== Chlorocebus sabaeus CHAF1A Chromatin assembly factor 1 subunit A [A0A0D9RDU6] ==

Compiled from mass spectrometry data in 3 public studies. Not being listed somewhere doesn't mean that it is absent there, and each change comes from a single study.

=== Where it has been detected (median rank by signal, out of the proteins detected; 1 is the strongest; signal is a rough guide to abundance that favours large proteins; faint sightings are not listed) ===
  COS-7 cells; rank 1500 of 7900 (1 study)
  Vero E6 cells; rank 2000 of 5100 (2 studies, 1400 to 2600)
  Vero E6 cells (Chlorocebus sabaeus with Severe acute respiratory syndrome coronavirus 2); rank 2300 of 5200 (2 studies, 1800 to 2700)